Arabidopsis thaliana RANGAP1 (RAN GTPase-activating protein 1)

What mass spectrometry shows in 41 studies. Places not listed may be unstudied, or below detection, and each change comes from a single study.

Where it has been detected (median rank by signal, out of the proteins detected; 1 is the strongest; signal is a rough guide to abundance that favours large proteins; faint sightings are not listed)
• mature pollen [no. 600 of 3700 (1 study)]
• cell suspension culture [no. 900 of 4800 (1 study)]
• cultured cells [no. 780 of 3500 (3 studies, 480 to 1000)]
• root [no. 1600 of 5700 (6 studies, 1200 to 2000)]
• leaf epidermis [no. 1400 of 3700 (1 study)]
• embryo [no. 1100 of 1900 (1 study)]
• seed [no. 2500 of 7800 (1 study)]
• seedling [no. 1900 of 4500 (14 studies, middle half 1300 to 2300)]
• leaf epidermis (Arabidopsis thaliana with Fusarium graminearum) [no. 1700 of 3600 (1 study)]
• leaf [no. 1800 of 3400 (4 studies, 1300 to 2500)]
• whole plant [no. 2300 of 4900 (3 studies, 2200 to 5000)]
• shoot [no. 2200 of 4400 (5 studies, 1600 to 3400)]
• rosette [no. 2400 of 4600 (2 studies, 2300 to 2500)]

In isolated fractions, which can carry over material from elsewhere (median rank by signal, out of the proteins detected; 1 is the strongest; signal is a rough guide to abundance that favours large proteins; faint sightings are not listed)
• leaf nuclei, nuclear extract [no. 90 of 1600 (1 study)]
• inflorescence, nuclei-enriched extract [no. 520 of 3200 (1 study)]
• cell suspension culture, soluble fraction [no. 730 of 6000 (1 study)]
• root, plasma membrane [no. 1100 of 4800 (1 study)]
• seed, monosomes [no. 1400 of 5900 (1 study)]

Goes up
• seeds of Arabidopsis thaliana accession Cvi-0; imbibed (48 h) vs after-ripened seeds, monosomal fraction: 1.8× (n=3)
• Arabidopsis thaliana Col-0 plants; carbon starvation vs control with carbon: 2.4× (n=4)
• Arabidopsis thaliana Col-0 plants; nitrogen starvation vs control with nitrogen: 1.7× (n=4)
• Arabidopsis thaliana plants; carbon starvation vs control with carbon, in atg5 knockout: 1.9× (n=4)
• Arabidopsis thaliana plants; nitrogen starvation vs control with nitrogen, in atg5 knockout: 1.7× (n=4)

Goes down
• seeds of Arabidopsis thaliana accession Cvi-0 vs seeds of Arabidopsis thaliana accession Col-0; Cvi-0 vs Col-0, imbibed seeds, polysomal fraction: 2.1× (n=3)